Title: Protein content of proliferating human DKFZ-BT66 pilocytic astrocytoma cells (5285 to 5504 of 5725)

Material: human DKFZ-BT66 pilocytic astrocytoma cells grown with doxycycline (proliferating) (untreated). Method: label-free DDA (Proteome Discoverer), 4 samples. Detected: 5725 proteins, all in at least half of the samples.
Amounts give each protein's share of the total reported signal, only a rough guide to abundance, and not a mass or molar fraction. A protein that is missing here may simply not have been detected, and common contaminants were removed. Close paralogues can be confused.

5285. Solute carrier family 26 member 6 (SLC26A6)  0.8 ppm
5286. Protein preY, mitochondrial (PYURF)  0.79 ppm
5287. DNA topoisomerase 2-binding protein 1 (TOPBP1)  0.79 ppm
5288. Inositol 1,4,5-trisphosphate-gated calcium channel ITPR1 (ITPR1)  0.79 ppm
5289. Adenosine deaminase (ADA)  0.79 ppm
5290. Vacuolar ATPase assembly protein VMA22 (VMA22)  0.79 ppm
5291. 2-(3-amino-3-carboxypropyl)histidine synthase subunit 2 (DPH2)  0.78 ppm
5292. F-actin-uncapping protein LRRC16A (CARMIL1)  0.78 ppm
5293. Polyhomeotic-like protein 3 (PHC3)  0.78 ppm
5294. Aryl hydrocarbon receptor nuclear translocator (ARNT)  0.77 ppm
5295. EH domain-containing protein 3 (EHD3)  0.77 ppm
5296. E3 ubiquitin-protein ligase RING2 (RNF2)  0.77 ppm
5297. Beta-arrestin-1 (ARRB1)  0.77 ppm
5298. CREB-binding protein (CREBBP)  0.77 ppm
5299. Sodium-dependent phosphate transporter 2 (SLC20A2)  0.77 ppm
5300. Centrosomal protein POC5 (POC5)  0.77 ppm
5301. Sacsin (SACS)  0.77 ppm
5302. Nucleolar protein 14 (NOP14)  0.77 ppm
5303. Ras-related protein Rap-2c (RAP2C)  0.76 ppm
5304. Baculoviral IAP repeat-containing protein 3 (BIRC3)  0.76 ppm
5305. Peroxisomal leader peptide-processing protease (TYSND1)  0.76 ppm
5306. MAU2 chromatid cohesion factor homolog (MAU2)  0.76 ppm
5307. Ubiquitin-associated domain-containing protein 1 (UBAC1)  0.76 ppm
5308. Sodium/hydrogen exchanger 7 (SLC9A7)  0.75 ppm
5309. Low density lipoprotein receptor adapter protein 1 (LDLRAP1)  0.75 ppm
5310. Nuclear body protein SP140-like protein (SP140L)  0.75 ppm
5311. Small ribosomal subunit protein uS2m (MRPS2)  0.74 ppm
5312. B-cell CLL/lymphoma 7 protein family member C (BCL7C)  0.74 ppm
5313. E3 ubiquitin-protein ligase UBR2 (UBR2)  0.74 ppm
5314. Dystrophin (DMD)  0.74 ppm
5315. UPF0461 protein C5orf24 (C5orf24)  0.73 ppm
5316. E3 ubiquitin-protein ligase HERC2 (HERC2)  0.73 ppm
5317. U3 small nucleolar ribonucleoprotein protein IMP3 (IMP3)  0.73 ppm
5318. Fatty acyl-CoA reductase 1 (FAR1)  0.72 ppm
5319. Peroxisomal bifunctional enzyme (EHHADH)  0.72 ppm
5320. AN1-type zinc finger protein 5 (ZFAND5)  0.72 ppm
5321. Bridge-like lipid transfer protein family member 3B (BLTP3B)  0.72 ppm
5322. Ubiquitin carboxyl-terminal hydrolase 22 (USP22)  0.71 ppm
5323. GATOR2 complex protein MIOS (MIOS)  0.71 ppm
5324. Sestrin-2 (SESN2)  0.71 ppm
5325. Zinc finger protein 609 (ZNF609)  0.71 ppm
5326. Activin receptor type-1 (ACVR1)  0.71 ppm
5327. T-box transcription factor TBX3 (TBX3)  0.7 ppm
5328. GTP-binding protein 10 (GTPBP10)  0.69 ppm
5329. Poly(A) RNA polymerase, mitochondrial (MTPAP)  0.69 ppm
5330. Interferon-induced protein 44 (IFI44)  0.69 ppm
5331. Histone-lysine N-methyltransferase 2B (KMT2B)  0.69 ppm
5332. PABIR family member 2 (PABIR2)  0.69 ppm
5333. UPF0690 protein C1orf52 (C1orf52)  0.68 ppm
5334. Zinc finger transcription factor Trps1 (TRPS1)  0.68 ppm
5335. Plastin-2 (LCP1)  0.68 ppm
5336. SH2 domain-containing protein 4A (SH2D4A)  0.68 ppm
5337. Beta-mannosidase (MANBA)  0.68 ppm
5338. Prostaglandin reductase 2 (PTGR2)  0.68 ppm
5339. Protein bicaudal C homolog 1 (BICC1)  0.68 ppm
5340. Serine/threonine-protein kinase SMG1 (SMG1)  0.67 ppm
5341. Galectin-9C (LGALS9C)  0.67 ppm
5342. Maestro heat-like repeat-containing protein family member 1 (MROH1)  0.67 ppm
5343. FAST kinase domain-containing protein 1, mitochondrial (FASTKD1)  0.67 ppm
5344. Thioredoxin domain-containing protein 9 (TXNDC9)  0.67 ppm
5345. Guanylate-binding protein 2 (GBP2)  0.67 ppm
5346. Ras-related protein Rab-43 (RAB43)  0.67 ppm
5347. Zinc finger protein 592 (ZNF592)  0.66 ppm
5348. RUS family member 1 (RUSF1)  0.66 ppm
5349. Sorting nexin-19 (SNX19)  0.66 ppm
5350. Ventricular zone-expressed PH domain-containing protein homolog 1 (VEPH1)  0.66 ppm
5351. PDZ domain-containing protein 8 (PDZD8)  0.65 ppm
5352. (Bos taurus) similar to endopin 2B (REFSEQ:XP_001252647)  0.65 ppm
5353. Protein-L-isoaspartate O-methyltransferase domain-containing protein 1 (PCMTD1)  0.65 ppm
5354. Valine--tRNA ligase, mitochondrial (VARS2)  0.65 ppm
5355. Transducin-like enhancer protein 1 (TLE1)  0.65 ppm
5356. Sorting nexin-24 (SNX24)  0.65 ppm
5357. CDK5 regulatory subunit-associated protein 2 (CDK5RAP2)  0.65 ppm
5358. Vacuolar protein-sorting-associated protein 25 (VPS25)  0.64 ppm
5359. Protein arginine N-methyltransferase 9 (PRMT9)  0.64 ppm
5360. General transcription and DNA repair factor IIH helicase/translocase subunit XPB (ERCC3)  0.64 ppm
5361. Ubiquitin carboxyl-terminal hydrolase 42 (USP42)  0.64 ppm
5362. Transient receptor potential cation channel subfamily M member 7 (TRPM7)  0.64 ppm
5363. Capping protein-inhibiting regulator of actin dynamics (CRACD)  0.64 ppm
5364. Muskelin (MKLN1)  0.64 ppm
5365. Alpha-tocopherol transfer protein-like (TTPAL)  0.63 ppm
5366. WAS protein family homolog 2 (WASH2P)  0.63 ppm
5367. Tumor necrosis factor receptor type 1-associated DEATH domain protein (TRADD)  0.63 ppm
5368. TraB domain-containing protein (TRABD)  0.63 ppm
5369. Chromodomain-helicase-DNA-binding protein 8 (CHD8)  0.62 ppm
5370. Vacuolar protein sorting-associated protein 8 homolog (VPS8)  0.62 ppm
5371. Atlastin-1 (ATL1)  0.62 ppm
5372. Sin3 histone deacetylase corepressor complex component SDS3 (SUDS3)  0.62 ppm
5373. Splicing factor YJU2 (YJU2)  0.62 ppm
5374. Ectopic P granules protein 5 homolog (EPG5)  0.62 ppm
5375. Serine/threonine-protein kinase PAK 4 (PAK4)  0.61 ppm
5376. Nuclear factor related to kappa-B-binding protein (NFRKB)  0.61 ppm
5377. Tight junction-associated protein 1 (TJAP1)  0.61 ppm
5378. Repressor of RNA polymerase III transcription MAF1 homolog (MAF1)  0.61 ppm
5379. Vacuolar protein sorting-associated protein 41 homolog (VPS41)  0.61 ppm
5380. RecQ-mediated genome instability protein 1 (RMI1)  0.61 ppm
5381. E3 ubiquitin-protein ligase AMFR (AMFR)  0.6 ppm
5382. Inositol 1,4,5-trisphosphate receptor-interacting protein (ITPRIP)  0.6 ppm
5383. Adipocyte enhancer-binding protein 1 (AEBP1)  0.6 ppm
5384. E3 ubiquitin-protein ligase RNF31 (RNF31)  0.6 ppm
5385. Cyclin-dependent kinase 4 inhibitor C (CDKN2C)  0.6 ppm
5386. DNA polymerase epsilon catalytic subunit A (POLE)  0.59 ppm
5387. Inactive phospholipase C-like protein 2 (PLCL2)  0.59 ppm
5388. Cadherin EGF LAG seven-pass G-type receptor 2 (CELSR2)  0.59 ppm
5389. Protein argonaute-1 (AGO1)  0.59 ppm
5390. Tyrosine-protein phosphatase non-receptor type 3 (PTPN3)  0.59 ppm
5391. ERO1-like protein beta (ERO1B)  0.59 ppm
5392. Vacuolar protein sorting-associated protein 37C (VPS37C)  0.59 ppm
5393. Rho GTPase-activating protein 35 (ARHGAP35)  0.58 ppm
5394. Caveolae-associated protein 2 (CAVIN2)  0.58 ppm
5395. Integrator complex subunit 15 (INTS15)  0.58 ppm
5396. Serine/threonine-protein kinase greatwall (MASTL)  0.58 ppm
5397. AT-rich interactive domain-containing protein 5B (ARID5B)  0.58 ppm
5398. Mediator of RNA polymerase II transcription subunit 7 (MED7)  0.58 ppm
5399. Aldehyde oxidase (AOX1)  0.58 ppm
5400. Centromere-associated protein E (CENPE)  0.57 ppm
5401. ATP-binding cassette sub-family C member 2 (ABCC2)  0.57 ppm
5402. Leucine-rich repeat and calponin homology domain-containing protein 1 (LRCH1)  0.57 ppm
5403. Protein 4.1 (EPB41)  0.57 ppm
5404. Intermembrane lipid transfer protein VPS13D (VPS13D)  0.57 ppm
5405. Protein GPR108 (GPR108)  0.57 ppm
5406. Glucocorticoid modulatory element-binding protein 2 (GMEB2)  0.57 ppm
5407. Gamma-interferon-inducible lysosomal thiol reductase (IFI30)  0.57 ppm
5408. Actin remodeling regulator NHS (NHS)  0.56 ppm
5409. Ribonuclease P protein subunit p38 (RPP38)  0.56 ppm
5410. NHS-like protein 1 (NHSL1)  0.56 ppm
5411. E3 ubiquitin-protein ligase RNF220 (RNF220)  0.56 ppm
5412. Interferon-induced GTP-binding protein Mx2 (MX2)  0.56 ppm
5413. Proline and serine-rich protein 2 (PROSER2)  0.56 ppm
5414. E3 ubiquitin-protein ligase RNF5 (RNF5)  0.55 ppm
5415. Holliday junction recognition protein (HJURP)  0.55 ppm
5416. Breast cancer metastasis-suppressor 1-like protein (BRMS1L)  0.55 ppm
5417. Inhibitor of growth protein 5 (ING5)  0.55 ppm
5418. Neuron navigator 3 (NAV3)  0.55 ppm
5419. Inositol hexakisphosphate and diphosphoinositol-pentakisphosphate kinase 2 (PPIP5K2)  0.54 ppm
5420. tRNA-uridine aminocarboxypropyltransferase 1 (DTWD1)  0.53 ppm
5421. Deoxynucleotidyltransferase terminal-interacting protein 1 (DNTTIP1)  0.53 ppm
5422. Regulatory-associated protein of mTOR (RPTOR)  0.53 ppm
5423. Complement factor I (CFI)  0.53 ppm
5424. Sushi, nidogen and EGF-like domain-containing protein 1 (SNED1)  0.53 ppm
5425. Katanin p60 ATPase-containing subunit A1 (KATNA1)  0.53 ppm
5426. Pyroglutamyl-peptidase 1 (PGPEP1)  0.53 ppm
5427. G patch domain-containing protein 4 (GPATCH4)  0.53 ppm
5428. ATP-dependent DNA helicase DDX31 (DDX31)  0.52 ppm
5429. Telomerase-binding protein EST1A (SMG6)  0.51 ppm
5430. Protein EVI2B (EVI2B)  0.51 ppm
5431. RNA binding motif protein, X-linked-like-1 (RBMXL1)  0.51 ppm
5432. Kinesin-like protein KIF20B (KIF20B)  0.51 ppm
5433. Solute carrier family 53 member 1 (XPR1)  0.51 ppm
5434. ZZ-type zinc finger-containing protein 3 (ZZZ3)  0.51 ppm
5435. Probable ATP-dependent RNA helicase DDX49 (DDX49)  0.51 ppm
5436. Alpha-mannosidase 2C1 (MAN2C1)  0.5 ppm
5437. WASH complex subunit 2C (WASHC2C)  0.5 ppm
5438. Rho GTPase-activating protein 31 (ARHGAP31)  0.49 ppm
5439. Nonsense-mediated mRNA decay factor SMG5 (SMG5)  0.49 ppm
5440. Transmembrane protein 94 (TMEM94)  0.49 ppm
5441. Formin-binding protein 1 (FNBP1)  0.49 ppm
5442. Glutamine synthetase (GLUL)  0.48 ppm
5443. Zinc transporter ZIP6 (SLC39A6)  0.48 ppm
5444. Leukocyte receptor cluster member 8 (LENG8)  0.47 ppm
5445. Formin-binding protein 1-like (FNBP1L)  0.47 ppm
5446. Rapamycin-insensitive companion of mTOR (RICTOR)  0.47 ppm
5447. Armadillo-like helical domain-containing protein 3 (ARMH3)  0.47 ppm
5448. Rho GTPase-activating protein 39 (ARHGAP39)  0.47 ppm
5449. Zinc finger protein 106 (ZNF106)  0.47 ppm
5450. DENN domain-containing protein 5B (DENND5B)  0.46 ppm
5451. Serum response factor-binding protein 1 (SRFBP1)  0.46 ppm
5452. Carboxypeptidase E (CPE)  0.46 ppm
5453. Junction plakoglobin (JUP)  0.46 ppm
5454. Very low-density lipoprotein receptor (VLDLR)  0.46 ppm
5455. Uncharacterized protein KIAA1143 (KIAA1143)  0.46 ppm
5456. WD repeat and FYVE domain-containing protein 3 (WDFY3)  0.46 ppm
5457. (Bos taurus) 47 kDa protein (ENSEMBL:ENSBTAP00000024462)  0.46 ppm
5458. Integrin beta-1-binding protein 1 (ITGB1BP1)  0.46 ppm
5459. Armadillo repeat-containing X-linked protein 1 (ARMCX1)  0.46 ppm
5460. Methionine--tRNA ligase, mitochondrial (MARS2)  0.46 ppm
5461. Rho guanine nucleotide exchange factor 4 (ARHGEF4)  0.46 ppm
5462. Forkhead box protein J2 (FOXJ2)  0.46 ppm
5463. E3 ubiquitin-protein ligase XIAP (XIAP)  0.45 ppm
5464. Proton-activated chloride channel (PACC1)  0.45 ppm
5465. Insulin receptor substrate 2 (IRS2)  0.45 ppm
5466. Signal-induced proliferation-associated 1-like protein 2 (SIPA1L2)  0.45 ppm
5467. Putative hydroxypyruvate isomerase (HYI)  0.45 ppm
5468. Ankyrin repeat and SAM domain-containing protein 3 (ANKS3)  0.45 ppm
5469. Solute carrier family 41 member 1 (SLC41A1)  0.45 ppm
5470. RNA-binding protein 28 (RBM28)  0.45 ppm
5471. Protein TANC2 (TANC2)  0.44 ppm
5472. Trimethylguanosine synthase (TGS1)  0.44 ppm
5473. Glutamine and serine-rich protein 1 (QSER1)  0.44 ppm
5474. Lysyl oxidase homolog 3 (LOXL3)  0.44 ppm
5475. Sphingosine 1-phosphate receptor 1 (S1PR1)  0.44 ppm
5476. Rhomboid-related protein 4 (RHBDD1)  0.44 ppm
5477. Casein kinase I isoform gamma-1 (CSNK1G1)  0.44 ppm
5478. Interstitial collagenase (MMP1)  0.44 ppm
5479. Leukocyte immunoglobulin-like receptor subfamily A member 6 (LILRA6)  0.44 ppm
5480. Histone-lysine N-methyltransferase SETD5 (SETD5)  0.44 ppm
5481. SH3 domain-binding protein 4 (SH3BP4)  0.43 ppm
5482. Zinc fingers and homeoboxes protein 1 (ZHX1)  0.43 ppm
5483. NADP-dependent malic enzyme (ME1)  0.43 ppm
5484. Protein FAM171A2 (FAM171A2)  0.42 ppm
5485. DNA-directed RNA polymerase I subunit RPA43 (POLR1F)  0.42 ppm
5486. Zinc finger E-box-binding homeobox 2 (ZEB2)  0.42 ppm
5487. 3'-5' RNA nuclease TATDN2 (TATDN2)  0.42 ppm
5488. GRB2-associated-binding protein 1 (GAB1)  0.42 ppm
5489. Rabenosyn-5 (RBSN)  0.41 ppm
5490. Death domain-containing protein CRADD (CRADD)  0.41 ppm
5491. Histone-lysine N-methyltransferase NSD3 (NSD3)  0.41 ppm
5492. Striated muscle preferentially expressed protein kinase (SPEG)  0.41 ppm
5493. LisH domain-containing protein ARMC9 (ARMC9)  0.41 ppm
5494. Rho-associated protein kinase 1 (ROCK1)  0.41 ppm
5495. ETS domain-containing transcription factor ERF (ERF)  0.41 ppm
5496. Codanin-1 (CDAN1)  0.4 ppm
5497. E3 ubiquitin ligase RNF121 (RNF121)  0.4 ppm
5498. Rho guanine nucleotide exchange factor 11 (ARHGEF11)  0.4 ppm
5499. Angiomotin-like protein 1 (AMOTL1)  0.38 ppm
5500. Ribosome biogenesis protein SLX9 homolog (SLX9)  0.38 ppm
5501. Corepressor interacting with RBPJ 1 (CIR1)  0.38 ppm
5502. Matrilin-2 (MATN2)  0.38 ppm
5503. BEN domain-containing protein 3 (BEND3)  0.38 ppm
5504. Nucleoporin NUP42 (NUP42)  0.38 ppm